**Putative peptidyl-arginine deiminase (PA14_48450), Pseudomonas aeruginosa**

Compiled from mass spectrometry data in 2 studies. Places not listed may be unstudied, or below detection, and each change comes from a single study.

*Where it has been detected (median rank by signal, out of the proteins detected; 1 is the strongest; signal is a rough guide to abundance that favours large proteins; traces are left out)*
  pellicle biofilm  #680 of 1800 (1 study)
  cultured cells  #2500 of 4400 (1 study)

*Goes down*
  nutrient-replete growth vs 48 h nitrogen starvation, in Pseudomonas aeruginosa UCBPP-PA14 cells in MOPS minimal medium: 3.7-fold (n=4)